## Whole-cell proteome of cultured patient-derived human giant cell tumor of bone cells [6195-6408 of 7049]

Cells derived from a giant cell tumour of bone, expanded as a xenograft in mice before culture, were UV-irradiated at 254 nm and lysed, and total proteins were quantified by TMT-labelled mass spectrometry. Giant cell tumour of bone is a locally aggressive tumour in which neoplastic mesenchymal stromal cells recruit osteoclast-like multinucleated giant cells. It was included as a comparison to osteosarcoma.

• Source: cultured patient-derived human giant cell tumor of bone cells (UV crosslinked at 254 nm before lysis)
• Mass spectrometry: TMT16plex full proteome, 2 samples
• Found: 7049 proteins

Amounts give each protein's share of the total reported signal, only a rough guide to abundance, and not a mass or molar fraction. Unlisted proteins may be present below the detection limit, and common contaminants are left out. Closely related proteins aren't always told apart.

LCOR [Q96JN0]: 9.5 ppm; ATP9B [F6XUP2]: 9.5 ppm; TRIM65 [H0YG27]: 9.5 ppm; SNX16 [A0A0C4DGW2]: 9.5 ppm; SLC35F6 [Q8N357]: 9.4 ppm; IRF9 [H0YMB0]: 9.4 ppm; IRS2 [Q9Y4H2]: 9.4 ppm; B4GALT7 [Q9UBV7]: 9.4 ppm; DENND5A [Q6IQ26]: 9.4 ppm; CHCHD2 [Q9Y6H1]: 9.4 ppm; PROSER2 [D3DRR9]: 9.4 ppm; NHEJ1 [C9JWV4]: 9.3 ppm; GPAT4 [Q86UL3]: 9.3 ppm; PTMA [B8ZZQ6]: 9.3 ppm; SLC12A7 [A0A0G2JNW7]: 9.3 ppm; LIAT1 [Q6ZQX7]: 9.2 ppm; CYBRD1 [Q53TN4]: 9.2 ppm; MAPKBP1 [O60336]: 9.2 ppm; MLYCD [O95822]: 9.2 ppm; SCML2 [Q9UQR0]: 9.2 ppm; hCG_1984214 [I3L0E3]: 9.2 ppm.
SIRT5 [Q9NXA8]: 9.2 ppm; PTDSS1 [P48651]: 9.2 ppm; SUFU [Q9UMX1]: 9.2 ppm; RLF [Q13129]: 9.1 ppm; ANKH [Q9HCJ1]: 9.1 ppm; SLC39A6 [Q13433]: 9.1 ppm; DGKH [Q86XP1]: 9.1 ppm; PEX12 [A0A075B773]: 9.1 ppm; SLC38A5 [C9JHH7]: 9.1 ppm; IQSEC1 [Q6DN90]: 9.1 ppm; TTC8 [A0A0C4DGH8]: 9.1 ppm; SFMBT1 [Q9UHJ3]: 9.1 ppm; PLPP6 [Q8IY26]: 9.1 ppm; HMGN3 [A0A087WZE9]: 9 ppm; POLH [Q9Y253]: 9 ppm; IGSF3 [O75054]: 9 ppm; ZMIZ2 [A0A087X127]: 9 ppm; TSC22D1 [Q15714]: 9 ppm; NDRG2 [G3V4S9]: 9 ppm; UXS1 [Q8NBZ7]: 9 ppm; KIAA1191 [Q96A73]: 9 ppm.
UBE3B [Q7Z3V4]: 9 ppm; FERRY3 [Q9NQ89]: 9 ppm; CHST12 [C9J991]: 9 ppm; RHBDF2 [Q6PJF5]: 8.9 ppm; SMPDL3B [Q92485]: 8.9 ppm; KHDC4 [Q7Z7F0]: 8.9 ppm; GALNT16 [Q8N428]: 8.9 ppm; SECISBP2L [Q93073]: 8.9 ppm; ATXN7L3B [Q96GX2]: 8.9 ppm; GPBP1 [D4PHA4]: 8.9 ppm; THOC7 [Q6I9Y2]: 8.9 ppm; CHMP4C [Q96CF2]: 8.8 ppm; CLDN11 [O75508]: 8.8 ppm; RAB11FIP2 [Q7L804]: 8.8 ppm; FBXO11 [Q86XK2]: 8.8 ppm; ZFTRAF1 [P0DTL6]: 8.8 ppm; SLC25A16 [P16260]: 8.8 ppm; SNX25 [Q9H3E2]: 8.8 ppm; KLHL9 [Q9P2J3]: 8.8 ppm; NIPAL3 [Q6P499]: 8.8 ppm; TLE1 [Q04724]: 8.8 ppm.
SH3RF1 [Q7Z6J0]: 8.8 ppm; PLD2 [O14939]: 8.8 ppm; SPPL2A [H0YNA2]: 8.8 ppm; METTL15 [A6NJ78]: 8.8 ppm; FLI1 [A0A0A0MSR4]: 8.7 ppm; IFT52 [Q9Y366]: 8.7 ppm; MRPL34 [M0R226]: 8.7 ppm; POMK [Q9H5K3]: 8.7 ppm; BCL2L2 [Q92843]: 8.7 ppm; PMS2 [C9J167]: 8.7 ppm; GALNT6 [Q8NCL4]: 8.7 ppm; NFXL1 [Q6ZNB6]: 8.7 ppm; SERPINB9 [P50453]: 8.7 ppm; GDPGP1 [Q6ZNW5]: 8.7 ppm; IGFBP4 [P22692]: 8.7 ppm; TINF2 [H0YKG7]: 8.7 ppm; HSP90AB4P [Q58FF6]: 8.7 ppm; GPR107 [G5E994]: 8.7 ppm; SCARF2 [A0A087WVE7]: 8.6 ppm; SEPN1 [H9KV50]: 8.6 ppm; MIER2 [Q8N344]: 8.6 ppm.
GCAT [O75600]: 8.6 ppm; TMEM167B [Q9NRX6]: 8.6 ppm; ANKRD40 [Q6AI12]: 8.6 ppm; USP38 [Q8NB14]: 8.6 ppm; METTL7A [F8VQX6]: 8.6 ppm; CKS2 [P33552]: 8.6 ppm; MLLT10 [P55197]: 8.6 ppm; BLZF1 [Q9H2G9]: 8.6 ppm; ACAD10 [Q6JQN1]: 8.6 ppm; HLA-E [P13747]: 8.6 ppm; ZBTB43 [O43298]: 8.6 ppm; MTERF1 [B4DPR9]: 8.6 ppm; MORF4L2 [A0A0A0MT59]: 8.5 ppm; LRRC14 [Q15048]: 8.5 ppm; PASK [Q96RG2]: 8.5 ppm; XPR1 [Q9UBH6]: 8.5 ppm; ATG13 [O75143]: 8.5 ppm; KHNYN [O15037]: 8.5 ppm; HSPB7 [Q68DG0]: 8.5 ppm; FOXP4 [B7ZBM3]: 8.5 ppm; CCDC158 [Q5M9N0]: 8.5 ppm.
EPHA7 [Q15375]: 8.5 ppm; DNAL1 [G3V2M0]: 8.5 ppm; TMEM184B [A0A0J9YYJ3]: 8.5 ppm; EMC6 [Q9BV81]: 8.4 ppm; MARVELD1 [Q9BSK0]: 8.4 ppm; BTN3A3 [O00478]: 8.4 ppm; CYFIP2 [Q96F07]: 8.4 ppm; PWWP2A [Q96N64]: 8.4 ppm; SIK2 [Q9H0K1]: 8.4 ppm; C2orf76 [Q3KRA6]: 8.4 ppm; FAM8A1 [Q9UBU6]: 8.4 ppm; ARHGAP32 [A7KAX9]: 8.4 ppm; TRMT11 [Q7Z4G4]: 8.3 ppm; DAAM1 [Q9Y4D1]: 8.3 ppm; DDHD2 [O94830]: 8.3 ppm; LYPLA2 [O95372]: 8.3 ppm; TMCO6 [Q96DC7]: 8.3 ppm; POLR3G [A0A087WTV7]: 8.3 ppm; SDHAF1 [A6NFY7]: 8.2 ppm; LIMD2 [Q9BT23]: 8.2 ppm; TMEM41B [Q5BJD5]: 8.2 ppm.
SREBF1 [B5MD58]: 8.2 ppm; CDC25C [P30307]: 8.2 ppm; PFKFB2 [O60825]: 8.2 ppm; CENPT [H3BTR4]: 8.2 ppm; NDUFB8 [O95169]: 8.2 ppm; TRIM2 [Q9C040]: 8.2 ppm; NAGPA [K7EL75]: 8.2 ppm; TMEM39A [Q9NV64]: 8.2 ppm; CDKN2A [A0A0A0MRI0]: 8.2 ppm; IGFBP5 [C9JXX4]: 8.2 ppm; CYTH1 [Q15438]: 8.2 ppm; CCDC53 [F5GZ97]: 8.1 ppm; FKRP [Q9H9S5]: 8.1 ppm; LZTR1 [Q8N653]: 8.1 ppm; PAFAH2 [Q99487]: 8.1 ppm; R3HDM1 [Q15032]: 8.1 ppm; RAD51C [J3QKK3]: 8.1 ppm; FILIP1L [C9JYJ6]: 8.1 ppm; AZI2 [C9JVK8]: 8.1 ppm; UBQLN1 [Q9UMX0]: 8 ppm; KLHL7 [Q8IXQ5]: 8 ppm.
ZNF22 [P17026]: 8 ppm; LOXL1 [Q08397]: 8 ppm; MRPL35 [Q9NZE8]: 8 ppm; PDCD1LG2 [Q9BQ51]: 8 ppm; SPTLC3 [Q9NUV7]: 8 ppm; MINDY4 [Q4G0A6]: 8 ppm; RGL2 [O15211]: 8 ppm; FAT4 [Q6V0I7]: 8 ppm; CDC42SE1 [Q9NRR8]: 8 ppm; SPRYD3 [F8VWW7]: 8 ppm; H7C417: 8 ppm; CAAP1 [Q9H8G2]: 8 ppm; RREB1 [Q92766]: 8 ppm; LPIN1 [Q14693]: 8 ppm; BCL2L12 [I6LJZ7]: 7.9 ppm; MAPK12 [B5MDL5]: 7.9 ppm; TTC7B [Q86TV6]: 7.9 ppm; SPOP [D6RDG8]: 7.9 ppm; JPH2 [Q9BR39]: 7.9 ppm; MRPL50 [Q8N5N7]: 7.9 ppm; TBX2 [Q13207]: 7.9 ppm.
GALNT14 [Q96FL9]: 7.9 ppm; DMAC1 [Q96GE9]: 7.9 ppm; KANSL1 [A0A0G2JNB1]: 7.9 ppm; WDR83 [Q9BRX9]: 7.9 ppm; SGF29 [H3BN84]: 7.9 ppm; MATN2 [O00339]: 7.8 ppm; NUDT3 [O95989]: 7.8 ppm; NRGN [Q92686]: 7.8 ppm; TM7SF3 [F5GWC3]: 7.8 ppm; TOX2 [Q96NM4]: 7.8 ppm; ADISSP [Q9GZN8]: 7.8 ppm; ZNF131 [P52739]: 7.8 ppm; EXOG [Q9Y2C4]: 7.8 ppm; RPP25 [Q9BUL9]: 7.8 ppm; RGPD5 [Q99666]: 7.8 ppm; GIGYF1 [O75420]: 7.8 ppm; CENPU [Q71F23]: 7.8 ppm; ARL10 [Q8N8L6]: 7.8 ppm; MTA3 [E7EQY4]: 7.8 ppm; PER1 [J3KRL7]: 7.8 ppm; VPS13B [Q7Z7G8]: 7.8 ppm.
ADARB1 [P78563]: 7.8 ppm; ARHGAP42 [A6NI28]: 7.7 ppm; FAM20B [O75063]: 7.7 ppm; B4GALT4 [O60513]: 7.7 ppm; NFATC4 [Q14934]: 7.7 ppm; USP20 [Q9Y2K6]: 7.7 ppm; FAM3A [A6QRH7]: 7.7 ppm; DPH7 [A0A087X2J5]: 7.7 ppm; ATF2 [P15336]: 7.7 ppm; CDC42SE2 [Q9NRR3]: 7.6 ppm; RIN3 [A0A087WWY9]: 7.6 ppm; PIAS4 [Q8N2W9]: 7.6 ppm; SRP19 [A0A087WYR0]: 7.6 ppm; SCNM1 [Q9BWG6]: 7.6 ppm; PRMT6 [Q96LA8]: 7.6 ppm; CFAP410 [O43822]: 7.6 ppm; MAPK13 [O15264]: 7.6 ppm; PCDH18 [Q9HCL0]: 7.6 ppm; CUEDC1 [J3QLQ8]: 7.6 ppm; CCDC85C [A6NKD9]: 7.6 ppm; C1orf43 [Q9BWL3]: 7.6 ppm.
CETN3 [E5RFM2]: 7.6 ppm; TUBB4A [M0QYM7]: 7.6 ppm; CCSER2 [Q9H7U1]: 7.5 ppm; SH3BP2 [P78314]: 7.5 ppm.